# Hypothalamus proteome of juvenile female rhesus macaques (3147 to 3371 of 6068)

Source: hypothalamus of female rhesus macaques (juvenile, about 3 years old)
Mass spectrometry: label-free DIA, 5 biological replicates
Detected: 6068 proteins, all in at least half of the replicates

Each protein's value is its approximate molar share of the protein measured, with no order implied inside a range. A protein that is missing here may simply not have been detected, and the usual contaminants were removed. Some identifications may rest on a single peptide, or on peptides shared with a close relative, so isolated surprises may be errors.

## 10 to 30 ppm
A0A1D5Q0A4
A0A1D5QE57
A0A1D5R120
A0A1D5R1C2
A0A1D5R7V7
Coiled-coil domain-containing protein 93 (CCDC93)
Cdc42 effector protein 2 (CDC42EP2)
CAP-Gly domain-containing linker protein 3 (CLIP3)
COMM domain containing 8 (COMMD8)
Coatomer subunit epsilon (COPE)
Cytoplasmic polyadenylation element binding protein 3 (CPEB3)
Cleavage and polyadenylation specificity factor subunit 7 (CPSF7)
von Willebrand factor A domain-containing protein 8 (EGK_09273)
EH domain containing 4 (EHD4)
F7E1I7
F7HPF0
FAD-dependent oxidoreductase domain-containing protein 1 (FOXRED1)
UDP-glucose 4-epimerase (GALE)
N-acetylgalactosamine-6-sulfatase (GALNS)
Hyperpolarization activated cyclic nucleotide gated potassium channel 1 (HCN1)
4-hydroxyphenylpyruvate dioxygenase (HPDL)
Potassium voltage-gated channel subfamily C member 2 (KCNC2)
NADH dehydrogenase [ubiquinone] 1 subunit C1, mitochondrial (NDUFC1)
Protocadherin 7 (PCDH7)
Protein-serine/threonine kinase (PDK2)
Geranylgeranyl transferase type-1 subunit beta (PGGT1B)
Polypyrimidine tract-binding protein 2 (PTBP2)
XL (Q3ZEL8)
RNA-binding protein 25 (RBM25)
Rhomboid domain-containing protein 2 (RHBDD2)
Septin 10 (SEPTIN10)
Testican-2 (SPOCK2)
Transmembrane 9 superfamily member (TM9SF2)
Transmembrane and ubiquitin-like domain-containing protein 1 (TMUB1)
Multifunctional methyltransferase subunit TRM112-like protein (TRMT112)
Vacuolar protein sorting-associated protein 8 homolog (VPS8)
Vesicle transport through interaction with t-SNAREs homolog 1A (VTI1A)

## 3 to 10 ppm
A0A1D5Q088
A0A1D5Q477
A0A1D5Q4G3
A0A1D5Q4R0
A0A1D5Q9Z0
A0A1D5QA53
A0A1D5QCF9
A0A1D5QHB6
A0A1D5QKA9
A0A1D5QLK0
A0A1D5QLR2
A0A1D5QXS6
A0A1D5R289
A0A1D5R6V8
A0A1D5RBX9
A0A1D5RHL4
A0A1I7Q468
Acyl-coenzyme A oxidase (ACOX1)
Apical junction component 1 homolog (AJM1)
non-specific serine/threonine protein kinase (AKT3)
Delta-1-pyrroline-5-carboxylate synthase (ALDH18A1)
Amyloid beta protein binding family B member 1 (APBB1)
DCC-interacting protein 13-beta (APPL2)
Rho GTPase-activating protein 44 (ARHGAP44)
ADP ribosylation factor like GTPase 10 (ARL10)
Phospholipid-transporting ATPase (ATP8A2)
BRISC and BRCA1-A complex member 1 (BABAM1)
BRISC and BRCA1-A complex member 2 (BABAM2)
BAG family molecular chaperone regulator 2 (BAG2)
BLOC-1-related complex subunit 5 (BORCS5)
non-specific serine/threonine protein kinase (BRAF)
Transmembrane protein 263 (C12orf23)
Voltage-dependent L-type calcium channel subunit beta-1 (CACNB1)
Voltage-dependent L-type calcium channel subunit beta-4 (CACNB4)
E3 ubiquitin-protein ligase CBL (CBL)
Chromobox 1 (CBX1)
Coiled-coil and C2 domain-containing protein 1B (CC2D1B)
Chloride channel protein (CLCN3)
Beta-catenin-interacting protein 1 (CLSTN1)
Clustered mitochondria protein homolog (CLUH)
UMP-CMP kinase 2, mitochondrial (CMPK2)
Collagen alpha-1(XVIII) chain isoform 2 (COL18A1)
Coatomer subunit gamma (COPG2)
2-methoxy-6-polyprenyl-1,4-benzoquinol methylase, mitochondrial (COQ5)
Cytochrome c oxidase assembly protein COX19 (COX19)
Cytochrome c oxidase assembly protein COX20, mitochondrial (COX20)
Casein kinase I isoform alpha (CSNK1A1)
DCN1-like protein (DCUN1D1)
DnaJ heat shock protein family (Hsp40) member C13 (DNAJC13)
2'-deoxynucleoside 5'-phosphate N-hydrolase 1 (DNPH1)
diphthine methyl ester synthase (DPH5)
Developmentally-regulated GTP-binding protein 2 (DRG2)
Elongation factor like GTPase 1 (EFL1)
Bifunctional glutamate/proline--tRNA ligase (EGK_01643)
CCHC-type domain-containing protein (EGK_04008)
LIM and senescent cell antigen-like-containing domain protein (EGK_05658)
Dr1-associated corepressor (EGK_05989)
Thymocyte nuclear protein 1 (EGK_07118)
Mitochondrial import inner membrane translocase subunit Tim29 (EGK_10115)
NADP-retinol dehydrogenase (EGK_11058)
Oxygen-dependent coproporphyrinogen-III oxidase, mitochondrial (EGK_11226)
3-oxoacyl-[acyl-carrier-protein] synthase, mitochondrial (EGK_12150)
Argininosuccinate lyase (EGK_13649)
Nesprin-1 (EGK_15245)
Actin, cytoplasmic 1 (EGK_16508)
EI24 autophagy associated transmembrane protein (EI24)
Interferon-induced, double-stranded RNA-activated protein kinase (EIF2AK2)
Translation initiation factor eIF2B subunit delta (EIF2B4)
Eukaryotic translation initiation factor 3 subunit F (EIF3F)
Embigin (EMB)
Epidermal growth factor receptor kinase substrate 8-like protein 2 (EPS8L2)
ELKS/RAB6-interacting/CAST family member 1 (ERC1)
ELKS/RAB6-interacting/CAST family member 2 (ERC2)
F6RKF5
F6W8L6
F6WXI6
F6YJI3
Ku domain-containing protein (F6YRS3)
F7AGC5
F7BID8
F7FKK1
F7FQQ0
F7GQR6
F7H4K6
F7HJF7
F7HRB8
F7HSJ3
Family with sequence similarity 171 member B (FAM171B)
F-box/LRR-repeat protein 15 (FBXL15)
F-box/LRR-repeat protein 2 (FBXL20)
Focadhesin (FOCAD)
Glucose-6-phosphatase (G6PC3)
G7N397
GABA type A receptor associated protein like 1 (GABARAPL1)
Gamma-aminobutyric acid receptor subunit beta-1 (GABRB1)
Gamma-aminobutyric acid receptor subunit gamma-2 (GABRG2)
Cyclin-G-associated kinase (GAK)
Galactokinase (GALK1)
GTPase-activating protein and VPS9 domain-containing protein 1 (GAPVD1)
GMP reductase (GMPR)
Golgin subfamily A member 7 (GOLGA7)
Glutamate receptor interacting protein 1 (GRIP1)
Metabotropic glutamate receptor 3 (GRM3)
Histone H2A (H2AC20)
Heparin binding growth factor (HDGF)
Beta-hexosaminidase (HEXB)
Protein jagunal homolog 1 (JAGN1)
Janus kinase and microtubule interacting protein 3 (JAKMIP3)
KIAA1549 like (KIAA1549L)
Ragulator complex protein LAMTOR3 (LAMTOR3)
LanC-like protein 3 (LANCL3)
Gamma-aminobutyric acid receptor-associated protein (LOC702827)
Leucine-rich repeat-containing protein 40 (LRRC40)
Leucine-rich repeat-containing protein 59 (LRRC59)
LSM14A mRNA processing body assembly factor (LSM14A)
LYR motif containing 1 (LYRM1)
MMS19 nucleotide excision repair protein (MMS19)
MAGUK p55 subfamily member 3 (MPP3)
Large ribosomal subunit protein uL15m (MRPL15)
Large ribosomal subunit protein uL18m (MRPL18)
Large ribosomal subunit protein mL53 (MRPL53)
NBAS subunit of NRZ tethering complex (NBAS)
Neurobeachin (NBEA)
N-deacetylase and N-sulfotransferase 1 (NDST1)
NECAP endocytosis associated 2 (NECAP2)
Sialidase-4 (NEU4)
NFU1 iron-sulfur cluster scaffold homolog, mitochondrial (NFU1)
Neuronal pentraxin receptor (NPTXR)
Neuropilin (NRP2)
ADP-ribose pyrophosphatase, mitochondrial (NUDT9)
2'-5' oligoadenylate synthase (OAS1)
Purinergic receptor P2Y12 (P2RY12)
Protein kinase C and casein kinase substrate in neurons 3 (PACSIN3)
Pyruvate dehydrogenase phosphatase regulatory subunit, mitochondrial (PDPR)
Peroxisomal biosis factor 11 beta (PEX11B)
Phosphorylase b kinase regulatory subunit (PHKA1)
Pleckstrin homology domain containing A6 (PLEKHA6)
Plasmolipin (PLLP)
Phospholipid phosphatase-related protein type 1 (PLPPR1)
PNMA family member 3 (PNMA3)
DNA-directed RNA polymerase subunit (POLR2I)
Protein O-linked-mannose beta-1,4-N-acetylglucosaminyltransferase 2 (POMGNT2)
PTPRF interacting protein alpha 4 (PPFIA4)
Serine/threonine-protein phosphatase 2A 56 kDa regulatory subunit (PPP2R5C)
Serine/threonine-protein phosphatase (PPP6C)
26S proteasome non-ATPase regulatory subunit 10 (PSMD10)
Elongation factor 1-delta (PYCR3)
RAB, member of RAS onco family like 2B (RABL2B)
Histone-binding protein RBBP7 isoform 2 (RBBP7)
RING-type E3 ubiquitin transferase (RMND5A)
RING finger protein 11 (RNF11)
Secernin 3 (SCRN3)
Alpha-1-antichymotrypsin (SERPINA3)
Serpin B6 (SERPINB6)
Sideroflexin 4 (SFXN4)
Leucine-rich repeat protein SHOC-2 (SHOC2)
Sialin (SLC17A5)
Solute carrier family 39 member 10 (SLC39A10)
Spermine synthase (SMS)
U5 small nuclear ribonucleoprotein 200 kDa helicase (SNRNP200)
Small nuclear ribonucleoprotein polypeptide A' (SNRPA1)
Small nuclear ribonucleoprotein E (SNRPE)
Sorting nexin 18 (SNX18)
Spondin-1 (SPON1)
Sequestosome-1 (SQSTM1)
Signal recognition particle 54 kDa protein (SRP54)
STAM-binding protein (STAMBP)
Syntaxin-17 (STX17)
Synaptic vesicle 2-related protein (SVOP)
Synaptotagmin 11 (SYT11)
Mitochondrial import inner membrane translocase subunit (TIMM10B)
Transmembrane 9 superfamily member (TM9SF3)
Thioredoxin-related transmembrane protein 2 (TMX2)
E3 ubiquitin-protein ligase TRIM32 (TRIM32)
TSC22 domain family member 2 (TSC22D2)
Tetraspanin (TSPAN15)
Ubiquitin conjugating enzyme E2 F (putative) (UBE2F)
Ubiquitin-like domain-containing CTD phosphatase 1 (UBLCP1)
UBX domain-containing protein 4 (UBXN4)
Uroporphyrinogen decarboxylase (UROD)
Vesicle-associated membrane protein 7 (VAMP7)
Deubiquitinating protein VCPIP1 (VCPIP1)
vesicle-fusing ATPase (VPS4B)
Vacuolar protein sorting-associated protein 53 homolog (VPS53)
pre-mRNA 3' end processing protein WDR33 (WDR33)
non-specific serine/threonine protein kinase (WNK2)
Palmitoyltransferase (ZDHHC5)
Zinc finger protein ZPR1 (ZPR1)